**Homo sapiens CRACD, Capping protein-inhibiting regulator of actin dynamics**

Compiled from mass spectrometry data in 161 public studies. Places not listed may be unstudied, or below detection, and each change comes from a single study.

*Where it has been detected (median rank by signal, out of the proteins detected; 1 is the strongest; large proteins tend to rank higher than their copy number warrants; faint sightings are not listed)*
SK-MEL-2 cells — rank 650 of 8000 (1 study)
iPSC-derived neural cells — rank 680 of 8300 (1 study)
iPSC-derived neuronal cells — rank 670 of 7600 (1 study)
urinary bladder — rank 370 of 1600 (1 study)
LPS141 cells — rank 1100 of 8200 (1 study)
pluripotent stem cell-derived neurons — rank 850 of 4100 (1 study)
platelets — rank 860 of 3500 (5 studies, 710 to 1900)
hematopoietic stem cells — rank 940 of 3500 (1 study)
cortical organoids — rank 1200 of 4900 (3 studies, 910 to 2300)
NCI-H2030 cells — rank 1500 of 7900 (1 study)
induced neurons — rank 1400 of 6700 (4 studies, 1300 to 2900)
MEL202 R625G-DEG cells — rank 1700 of 7900 (1 study)
iPSC-derived neurons — rank 1600 of 6900 (5 studies, 1200 to 2800)
hippocampal graft (Homo sapiens with Mus musculus) — rank 1900 of 7600 (1 study)
medulloblastoma — rank 2200 of 7700 (2 studies, 2100 to 2300)
MAST109 cells — rank 2300 of 8700 (1 study)
medulloblastoma tumor — rank 2300 of 8300 (1 study)
KBM-7 cells — rank 2200 of 7500 (1 study)
iPSC-derived cortical neurons — rank 1900 of 5500 (2 studies, 630 to 3200)
testis — rank 2000 of 5700 (1 study)
embryoid bodies — rank 2300 of 7200 (1 study)
Mast97 cells — rank 2600 of 8700 (1 study)
intestine — rank 1300 of 2200 (1 study)
JSQ-3 cells — rank 1600 of 3300 (1 study)
Ewing sarcoma cells — rank 2400 of 7300 (1 study)
KCNR cells — rank 2700 of 8700 (1 study)
SH-SY5Y cells — rank 2500 of 7500 (11 studies, middle half 2100 to 3300)
NB1 cells — rank 2700 of 8300 (2 studies, 680 to 4600)
AMO-1 cells — rank 1500 of 2600 (1 study)
SK-MEL-28 cells — rank 3100 of 11000 (1 study)
SK-N-BE(2) cells (Homo sapiens with Human alphaherpesvirus 3) — rank 2200 of 5600 (1 study)
iPSC-derived astrocytes (Homo sapiens with JC polyomavirus) — rank 2600 of 7600 (1 study)
midbrain organoids — rank 2000 of 4400 (2 studies, 1200 to 2800)
451Lu cells — rank 1900 of 4000 (1 study)
neurons — rank 2400 of 5800 (1 study)
telencephalic organoids — rank 2400 of 5900 (1 study)
double-positive cells — rank 2400 of 5800 (1 study)
intestinal organoid monolayers (Homo sapiens with microbial community) — rank 2600 of 6300 (1 study)
iPSC-derived dopaminergic neurons — rank 3000 of 8800 (1 study)
SK-N-SH cells — rank 1900 of 3300 (1 study)
cerebral organoids — rank 2800 of 7200 (4 studies, 1400 to 3900)
SK-N-SH cells (Homo sapiens with Japanese encephalitis virus) — rank 1900 of 3200 (1 study)
peripheral blood mononuclear cells — rank 2700 of 6500 (2 studies, 1800 to 3600)
neuroblastoma cells — rank 2100 of 3800 (1 study)
OV231 cells — rank 2800 of 7200 (1 study)
KM12SM cells — rank 2800 of 6700 (1 study)
COR-L24 cells — rank 3200 of 8500 (1 study)
SK-N-SH cells (Homo sapiens with West Nile virus) — rank 2000 of 3200 (1 study)
neural progenitor cells — rank 3100 of 7300 (3 studies, 3100 to 4900)
SK-N-BE(2) cells — rank 3000 of 6600 (2 studies, 1900 to 4000)
SK-MEL-147 cells — rank 3400 of 8000 (1 study)
brain organoids (Homo sapiens with Oropouche virus) — rank 2800 of 5200 (1 study)
embryonic stem cells — rank 3700 of 9000 (3 studies, 1300 to 5000)
jejunal enterocytes — rank 3100 of 6200 (1 study)
brain — rank 3200 of 6300 (1 study)
K029A cells — rank 3300 of 6600 (1 study)
AsPC-1 cells — rank 3300 of 6700 (1 study)
induced hepatocytes — rank 3200 of 5900 (1 study)
lentoid bodies — rank 3900 of 8700 (1 study)
Hep3B2.1-7 cells — rank 3400 of 6600 (1 study)
KM12C cells — rank 3500 of 6800 (1 study)
iPSC-derived midbrain dopaminergic neurons — rank 3600 of 6800 (2 studies, 3300 to 4000)
induced pluripotent stem cells — rank 4000 of 8000 (5 studies, 3500 to 5900)
RKO cells — rank 3800 of 7300 (3 studies, 2800 to 4700)
neural stem cells — rank 4200 of 8400 (2 studies, 3900 to 4400)
iPSC-derived retinal pigment epithelium — rank 4000 of 7600 (1 study)
Huh7 cells — rank 4500 of 9800 (3 studies, 3800 to 7400)
iPSC-derived cardiomyocytes — rank 4800 of 11000 (1 study)
cerebral cortex — rank 3600 of 6200 (2 studies, 3300 to 3800)
SET-2 cells — rank 3600 of 5900 (1 study)
SNU-423 cells — rank 3800 of 6600 (1 study)
intestinal epithelial cell monolayers — rank 3500 of 5500 (1 study)
TT cells — rank 4300 of 8100 (1 study)
PEO1 cells — rank 3800 of 6300 (1 study)
Jurkat cells — rank 4000 of 6500 (1 study)
pancreatic tumor — rank 4500 of 8200 (2 studies, 4200 to 4800)
HCT116 cells — rank 3900 of 6300 (7 studies, 2300 to 5400)
SW480 cells — rank 4300 of 7400 (2 studies, 3400 to 5200)
22Rv1 cells — rank 4300 of 7300 (1 study)
BE(2)-C cells — rank 4400 of 7400 (1 study)
enteroids — rank 4000 of 6300 (1 study)
HT-29 cells — rank 4300 of 6800 (1 study)
Huh7 cells (Homo sapiens with MERS coronavirus) — rank 4300 of 6900 (1 study)
KG-1a cells — rank 4100 of 6000 (1 study)
OVCAR-3 cells — rank 4500 of 7300 (1 study)
HEK293 cells — rank 4900 of 8400 (4 studies, 1500 to 6100)
fibroblasts (Homo sapiens with human cytomegalovirus) — rank 4300 of 6600 (1 study)
cancer cell lines — rank 4600 of 7300 (1 study)
Kasumi-1 cells — rank 4100 of 5900 (1 study)
HAP1 cells — rank 5100 of 9000 (2 studies, 4900 to 5300)
iPSC-derived astrocytes — rank 4200 of 6100 (2 studies, 3700 to 4800)
renal proximal tubular epithelial cells — rank 4700 of 7500 (1 study)
renal proximal tubular epithelial cells (Homo sapiens with BK polyomavirus) — rank 4800 of 7500 (1 study)
HEK293T cells — rank 4500 of 6700 (2 studies, 3800 to 5200)
jejunal mucosa — rank 4400 of 6400 (1 study)
Huh7 cells (Homo sapiens with SARS coronavirus) — rank 4500 of 6500 (1 study)
colon organoids — rank 4800 of 7400 (1 study)
foreskin fibroblasts — rank 4800 of 7200 (1 study)
colon goblet cells — rank 4700 of 6800 (1 study)
SW620 cells — rank 4900 of 7300 (2 studies, 4600 to 5300)
OV81.2 cells — rank 4900 of 7200 (1 study)
hESC-derived organoids — rank 4900 of 7200 (1 study)
prefrontal cortex — rank 5500 of 8500 (1 study)
D283 Med cells — rank 5800 of 9600 (1 study)
T-ALL cells — rank 5100 of 7500 (1 study)
NCI-H929 cells — rank 5600 of 8500 (1 study)
RC-K8 cells — rank 5400 of 7800 (1 study)
LS180 cells — rank 6900 of 11000 (1 study)

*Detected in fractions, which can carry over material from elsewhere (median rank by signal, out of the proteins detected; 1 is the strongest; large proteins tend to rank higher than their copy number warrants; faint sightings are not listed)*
SH-SY5Y cells, mitochondria — rank 600 of 3000 (1 study)
iPSC-derived motor neurons, synaptosomes — rank 800 of 3300 (1 study)

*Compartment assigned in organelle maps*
actin cytoskeleton, cytosol — HEK293 cells

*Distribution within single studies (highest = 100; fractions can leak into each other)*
autonomic ganglia cancer cell lines 100, bone cancer cell lines 97, soft tissue cancer cell lines 76, haematopoietic and lymphoid cancer cell lines 64, down to thyroid cancer cells 10
HCC1187 cells 100, BT-549 cells 70, LCC2 cells 49, MCF7 cells 38, down to SK-BR-3 cells 21
HCC1599 cells 100, SUM185PE cells 82, BT-549 cells 58, MDA-MB-453 cells 47, down to HCC2157 cells 33
embryoid bodies 100, induced pluripotent stem cells 54, foreskin fibroblasts 28
Kasumi-2 cells 100, COG-LL-402h cells 91, KARPAS-45 cells 80, BE-13 cells 78, down to DND-41 cells 15
COR-L24 cells 100, TT cells 47, SU.86.86 cells 18, KYSE-270 cells 10
SK-MEL-2 cells 100, LPS141 cells 58, NCI-H2030 cells 37, SK-MEL-147 cells 28
AsPC-1 cells 100, HPAC cells 8
fractions of neural stem cells: nucleus 100, whole 47, cytosol 32

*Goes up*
human A375 melanoma cells; vemurafenib (24 h) vs untreated: 1.6× (n=3)
human cerebral organoids derived from stem cells; day 43 vs day 0 of differentiation: 1.6× (n=4)
human cerebral organoids derived from stem cells; day 70 vs day 0 of differentiation: 1.8× (n=4)
human cerebral organoids derived from stem cells; day 120 vs day 0 of differentiation: 1.4× (n=4)
differentiated epithelial cells of human colon organoids grown in vitro vs stem cells of human colon organoids grown in vitro; differentiated cells vs stem cells: 1.5× (n=3)
10-week cortical organoids differentiated from human induced pluripotent stem cells vs human induced pluripotent stem cells (UCLiOO017-A-1 line); cortical organoids (IDMA medium) vs undifferentiated iPSCs: 7.1× (n=3)
10-week cortical organoids differentiated from human induced pluripotent stem cells vs human induced pluripotent stem cells (UCLiOO017-A-1 line); cortical organoids (BrainPhys medium) vs undifferentiated iPSCs: 2.3× (n=3)
cultured human cells (FamB set); Torin plus ATR inhibitor vs Torin alone: 1.5× (n=4)
human neural stem cells differentiated in culture for 14 days vs human neural stem cells in culture; 14 days of differentiation (PBS) vs undifferentiated: 3× (n=3)
embryoid bodies differentiated from human hi12 iPSCs vs human hi12 induced pluripotent stem cells; embryoid bodies vs iPSCs: 1.8× (n=3)
embryoid bodies differentiated from human H9 embryonic stem cells vs human H9 embryonic stem cells; embryoid body differentiation vs undifferentiated stem cells: 1.4× (n=3)
embryoid bodies differentiated from human HS980 embryonic stem cells vs human HS980 embryonic stem cells; embryoid body differentiation vs undifferentiated stem cells: 2.5× (n=3)
microdissected parenchymal regions of pancreas from pancreatic ductal adenocarcinoma patients; neoplastic parenchyma vs histologically healthy acinar parenchyma: 7.4× (n=9)
human HCC827 lung adenocarcinoma cells; gefitinib-resistant HCC827/GR vs parental HCC827: quantified only in GR resistant (n=3)
human HEK293T cells; chronic heat stress 39 °C for 4 days vs 37 °C, wild type: 1.5× (n=3)
hepatic progenitor cells (day 9 of differentiation) derived from human embryonic stem cells; HNF4A DNA-binding domain deletion vs wild type, at day 9: 2.1× (n=4)
induced hepatocytes differentiated from human iPSCs in culture vs human induced pluripotent stem cells; induced hepatocytes vs iPSCs, both control: 2.5× (n=5)
human hiPSC-derived Ngn2-induced neurons vs human hiPSCs; Ngn2-induced neurons (18 days) vs hiPSCs: 21× (n=2)
H9 human embryonic stem cells differentiating into induced neurons by NGN2 induction; day 1 vs day 0 of neuronal differentiation: 2.7× (n=2)
H9 human embryonic stem cells differentiating into induced neurons by NGN2 induction; day 2 vs day 0 of neuronal differentiation: 5.1× (n=2)
H9 human embryonic stem cells differentiating into induced neurons by NGN2 induction; day 4 vs day 0 of neuronal differentiation: 7.6× (n=2)
H9 human embryonic stem cells differentiating into induced neurons by NGN2 induction; day 6 vs day 0 of neuronal differentiation: 16× (n=2); this study has 3 more such comparisons
human iPSC-derived NGN2-induced glial-free excitatory neurons (igNeurons) differentiated from iPSCs; 9 days of differentiation vs undifferentiated iPSCs: 14× (n=3)
human iPSC-derived NGN2-induced glial-free excitatory neurons (igNeurons) differentiated from iPSCs; day 40 neurons vs undifferentiated iPSCs: 9.2× (n=3)
human iPSC-derived cells carrying doxycycline-inducible NGN2, cultured feeder-free; day 7 of neuronal induction vs undifferentiated iPSCs: 10× (n=3)
human iPSC-derived cells carrying doxycycline-inducible NGN2, cultured feeder-free; day 14 of neuronal induction vs undifferentiated iPSCs: 9.5× (n=3)
human induced pluripotent stem cells 201B7 vs human dermal fibroblasts HDF1388 in culture; iPSC 201B7 vs parental dermal fibroblasts: quantified only in iPSC (n=3)
human induced pluripotent stem cells differentiated into keratinocytes in culture; day 17 of differentiation vs day 0: 1.6× (n=5)
human KOLF2.1J iPSCs differentiated into neurons in culture; day 3 of neuronal differentiation vs undifferentiated iPSCs: 3.6× (n=5)
human KOLF2.1J iPSCs differentiated into neurons in culture; day 7 of neuronal differentiation vs undifferentiated iPSCs: 13× (n=5)
human KOLF2.1J iPSCs differentiated into neurons in culture; day 10 of neuronal differentiation vs undifferentiated iPSCs: 9.8× (n=5)
human KOLF2.1J iPSCs differentiated into neurons in culture; day 14 of neuronal differentiation vs undifferentiated iPSCs: 11× (n=5); this study has 2 more such comparisons
human NGN3-inducible iPSC-derived neurons (NGN3m line) differentiated in culture; day 5 vs day 0 of doxycycline-induced NGN3 differentiation: quantified only in Day 5 (n=3)
human NGN3-inducible iPSC-derived neurons (NGN3m line) differentiated in culture; day 5 vs day 3 of doxycycline-induced NGN3 differentiation: 4.6× (n=3)
human jejunal enteroids derived from adult stem cells; basal-out suspension culture vs Matrigel culture, both in differentiation medium for 6 days: 3.2× (n=4)
human jejunal enteroids derived from adult stem cells; apical-out suspension culture vs Matrigel culture, both in differentiation medium for 6 days: 13× (n=4)
human OVCAR3 ovarian cancer cells; wheldone (1 µM, 24 h) vs DMSO: 2× (n=3)
human ReNcell neural stem cells differentiated into neurons; day 3 vs day 0 of neuronal induction, 2D culture: 1.9× (n=2)
human ReNcell neural stem cells differentiated into neurons; day 8 vs day 0 of neuronal induction, 2D culture: 1.8× (n=2)
human ReNcell neural stem cells differentiated into neurons; day 18 vs day 0 of neuronal induction, 2D culture: 1.3× (n=2)
human naive pluripotent stem cells differentiated in 2D culture toward trophectoderm; 2% DMSO vs N2B27 medium without DMSO: 1.7×

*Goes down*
human A375 melanoma cells; riboflavin-deficient vs 1 µM riboflavin medium, 144 h: 1.7× (n=5)
adrenal gland tissue from children; adrenocortical tumour vs normal adrenal tissue: 1.6× (n=32)
human Caco-2 cells; TNFa-mix vs untreated: 1.6× (n=6)
human Calu-3 lung adenocarcinoma cells; ancestral SARS-CoV-2 (7 days) vs not infected: 1.3× (n=3)
human Calu-3 lung adenocarcinoma cells; alpha variant SARS-CoV-2 (7 days) vs not infected: 1.3× (n=3)
FACS-sorted erythroid cells from in vitro differentiation of human CD34+ hematopoietic stem and progenitor cells; orthochromatic stage vs polychromatophilic stage: 1.7× (n=4)
human HCT116 colorectal cancer cells; BRG1 knockout after 8 months vs early time point: 1.5× (n=2)
human HEK293T cells; MG132 vs DMSO in cysteine-free medium: 1.6× (n=4)
immature hepatocytes (day 16 of differentiation) derived from human embryonic stem cells; HNF4A DNA-binding domain deletion vs wild type, at day 16: 1.7× (n=4)
human intestine tissue; ischemia-reperfusion stage 2 vs normal tissue: 7.9× (n=3)
small extracellular vesicles from the supernatant of human iPSC-derived astrocytes; JC polyomavirus infection (day 21) vs mock infection: 1.8× (n=4)
small extracellular vesicles from the supernatant of human iPSC-derived astrocytes; JC polyomavirus infection (day 28) vs mock infection: 2× (n=4)
human induced pluripotent stem cells differentiated into keratinocytes in culture; passage 0 vs day 17 of differentiation: 3.1× (n=5)
human iPSC-derived (KOLF2.1J) neurons differentiated for 21 days; H1N1 (MOI 5, 5 days) vs mock infection: 2× (n=3)
human iPSC-derived (KOLF2.1J) neurons differentiated for 21 days; HSV-1 (MOI 0.1, 5 days) vs mock infection: 3.6× (n=3)
human iPSC-derived (KOLF2.1J) neurons differentiated for 21 days; HSV-1 (MOI 1, 5 days) vs mock infection: 4.8× (n=3)
human iPSC-derived (KOLF2.1J) neurons differentiated for 21 days; HSV-1 (MOI 5, 5 days) vs mock infection: 3.5× (n=3)
human K029A melanoma cells; chronic BRAF-inhibitor resistant vs parental, both DMSO-treated: 3× (n=3)
human LNCaP cells; compound T (48 h) vs DMSO: 1.6× (n=3)
human induced pluripotent stem cell-derived retinal pigment epithelium monolayers; 48 h after enzymatic dissociation vs undissociated monolayer: 1.5× (n=3)
human SEM B-cell acute lymphoblastic leukemia cells carrying an auxin-inducible degron on CTCF; CTCF degradation by IAA (48 h) vs untreated: 1.3× (n=3)
human SH-SY5Y neuroblastoma cells; retinoic acid then retinoic acid plus TPA in 10% FBS for 6 days vs undifferentiated: 1.9× (n=3)
human SH-SY5Y neuroblastoma cells; retinoic acid then retinoic acid plus TPA in 3% FBS for 6 days vs undifferentiated: 2× (n=3)

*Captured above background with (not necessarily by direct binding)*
streptavidin pull-downs from human HEK293T cells transiently expressing BirA* fusion proteins; HDAC1-BirA* pull-down vs BirA*-NLS: quantified only in HDAC1 bait (n=3)
streptavidin pull-downs of APEX2-labelled proteins from human HEK293T cells expressing APEX2 fusion constructs; ZFP36L1 zinc-finger mutant-APEX2 pull-down vs GFP-APEX2 control: 2.4× (n=3)
immunoprecipitates from oocyte-like cells differentiated from human H9 embryonic stem cells with BMP4 and BOLL overexpression; anti-BOLL pull-down vs IgG control pull-down: 3.9× (n=2)

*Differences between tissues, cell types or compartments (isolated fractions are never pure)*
cortical brain tissue of healthy adult humans; isolated cerebral vessels vs bulk cortical tissue: 2.1× higher (n=4)
Homo sapiens; fibroblasts vs iPSCs: 1.8× lower (n=3)
Homo sapiens; immortalized HCMEC/D3 cells vs primary HBMVEC: 1.5× lower (n=3)
Homo sapiens iPSC-derived cortical neurons; neurites vs somata, wild-type ZNF804A: 2.2× higher (n=5)
human neural stem cells; nucleus vs whole cell input: 2.1× higher (n=4)
human neural stem cells; nucleus vs cytosol: 2.8× higher (n=4)
Homo sapiens; hSYN1::dTomato+ neurons vs SOX2::EGFP+ progenitors at day 40: 1.5× higher (n=3)

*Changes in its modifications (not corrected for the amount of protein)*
K245 acetylation (Q6ZU35): human HAP1 cells; catalytically inactive HDAC2 transgene vs wild type: 1.8× lower (n=3)
S1017 phosphorylation (Q6ZU35): washed blood platelets from healthy adult volunteers; CRP-XL (10 µg/ml, 5 min) vs resting: 1.4× lower (n=5)
S1017 phosphorylation (Q6ZU35): human RPE1 epithelial cells; DYRK1B-SFB overexpression (doxycycline, 36 h) vs DYRK1B control line: 1.5× higher (n=2)
S1017 phosphorylation (Q6ZU35): human pluripotent stem cells differentiating into cerebral organoids; 4 days vs 0 min of differentiation: 1.3× higher (n=4)
S1017 phosphorylation (Q6ZU35): human pluripotent stem cells differentiating into cerebral organoids; 8 days vs 0 min of differentiation: 1.8× higher (n=4)
S102 phosphorylation (Q6ZU35): washed blood platelets from healthy adult volunteers; CRP-XL (10 µg/ml, 5 min) vs resting: 1.8× higher (n=5)
S102 and/or S104 phosphorylation (Q6ZU35): human PANC-1 pancreatic carcinoma cells; vvDD-IL2 vaccinia virus infection vs mock: 1.7× higher (n=4)
S104 phosphorylation (Q6ZU35): human BL-2 Burkitt lymphoma cells; 30 min anti-IgM stimulation vs unstimulated, both with DMSO solvent: 1.3× higher (n=2)
S104 phosphorylation (Q6ZU35): human BT-474 cells; 10% serum (10 min) vs untreated: 10× higher (n=4)
S1042 phosphorylation (Q6ZU35): human pluripotent stem cells differentiating into cerebral organoids; 1 day vs 0 min of differentiation: 1.4× higher (n=4)
S1042 phosphorylation (Q6ZU35): human pluripotent stem cells differentiating into cerebral organoids; 4 days vs 0 min of differentiation: 1.6× higher (n=4)
S1042 phosphorylation (Q6ZU35): human pluripotent stem cells differentiating into cerebral organoids; 8 days vs 0 min of differentiation: 2.4× higher (n=4)
S1072 phosphorylation (Q6ZU35): washed blood platelets from healthy adult volunteers; CRP-XL (10 µg/ml, 5 min) vs resting: 2.5× higher (n=5)
S1201 phosphorylation (Q6ZU35): human cardiac myocytes (HCM) in culture; 10% serum (10 min) vs untreated: 8.3× lower (n=4)
S132 phosphorylation (Q6ZU35): human cardiac myocytes (HCM) in culture; 10% serum (10 min) vs untreated: 1.5× higher (n=4)
S133 phosphorylation (Q6ZU35): human BT-474 cells; 10% serum (10 min) vs untreated: 15× higher (n=4)
S420 phosphorylation (Q6ZU35): washed blood platelets from healthy adult volunteers; CRP-XL (10 µg/ml, 5 min) vs resting: 2.3× higher (n=5)
S873 phosphorylation (Q6ZU35): human BE(2)-C MYCN-amplified neuroblastoma cells; vincristine vs untreated: 1.7× lower (n=3)
S874 phosphorylation (Q6ZU35): human NCI-H358 lung cancer cells; MRTX1257 (24 h) vs DMSO: 1.5× lower (n=4)
S874 phosphorylation (Q6ZU35): human SH-SY5Y neuroblastoma cells stably expressing TrkA; trametinib plus gefitinib pretreatment vs no inhibitor, both stimulated with NGF for 45 min: 2.5× lower (n=3)
S874 phosphorylation (Q6ZU35): human SH-SY5Y neuroblastoma cells stably expressing TrkB; trametinib pretreatment vs no inhibitor, both stimulated with BDNF for 45 min: 1.8× lower (n=3)
S874 phosphorylation (Q6ZU35): human pluripotent stem cells differentiating into cerebral organoids; 8 days vs 0 min of differentiation: 1.7× higher (n=4)
S878 phosphorylation (Q6ZU35): human PANC-1 pancreatic carcinoma cells; vvDD-IL2 vaccinia virus infection vs mock: 1.7× higher (n=4)
S975 phosphorylation (Q6ZU35): human BT-474 cells; 10% serum (10 min) vs untreated: 2.1× higher (n=4)
S975 phosphorylation (Q6ZU35): human cardiac myocytes (HCM) in culture; 10% serum (10 min) vs untreated: 2× higher (n=4)
S975 phosphorylation (Q6ZU35): FACS-sorted erythroid cells from in vitro differentiation of human CD34+ hematopoietic stem and progenitor cells; orthochromatic stage vs polychromatophilic stage: 2.6× lower (n=4)
S975 phosphorylation (Q6ZU35): human HepG2 cells; 10% serum (10 min) vs untreated: 1.8× higher (n=4)
S978 phosphorylation (Q6ZU35): human cardiac myocytes (HCM) in culture; 10% serum (10 min) vs untreated: 7.8× higher (n=4)
T1048 phosphorylation (Q6ZU35): human pluripotent stem cells differentiating into cerebral organoids; 8 days vs 0 min of differentiation: 1.9× higher (n=4)
T1174 phosphorylation (Q6ZU35): human BT-474 cells; 10% serum (10 min) vs untreated: 57× lower (n=4)
T1174 phosphorylation (Q6ZU35): human cardiac myocytes (HCM) in culture; 10% serum (10 min) vs untreated: 2.6× lower (n=4)
T971 phosphorylation (Q6ZU35): human BT-474 cells; 10% serum (10 min) vs untreated: 2.1× higher (n=4)
T971 phosphorylation (Q6ZU35): human cardiac myocytes (HCM) in culture; 10% serum (10 min) vs untreated: 2× higher (n=4)
T971 phosphorylation (Q6ZU35): FACS-sorted erythroid cells from in vitro differentiation of human CD34+ hematopoietic stem and progenitor cells; orthochromatic stage vs polychromatophilic stage: 2.6× lower (n=4)
T971 phosphorylation (Q6ZU35): human HepG2 cells; 10% serum (10 min) vs untreated: 1.8× higher (n=4)
T971 and/or S975 phosphorylation (Q6ZU35): human OVCAR5 ovarian cancer cells; cisplatin for 24 h vs untreated, V5-CT45 cells: 1.8× higher (n=4)
T99 phosphorylation (Q6ZU35): washed blood platelets from healthy adult volunteers; CRP-XL (10 µg/ml, 5 min) vs resting: 1.6× lower (n=5)